Title: Plasmodium falciparum PF3D7_1326700 – Uncharacterized protein

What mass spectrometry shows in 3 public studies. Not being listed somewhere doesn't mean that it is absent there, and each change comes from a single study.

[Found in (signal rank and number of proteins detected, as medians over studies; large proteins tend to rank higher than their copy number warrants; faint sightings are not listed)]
cultured cells [#1500 of 3800 (2 studies, 1500 to 1600)]
gametocytes [#1700 of 4300 (1 study)]
asexual blood stage (Plasmodium falciparum with Homo sapiens) [#3800 of 5900 (1 study)]

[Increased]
Plasmodium falciparum parasites in cultured human red blood cells, whole cell lysate | GID2 knockout vs wild type | 1.8× (n=5)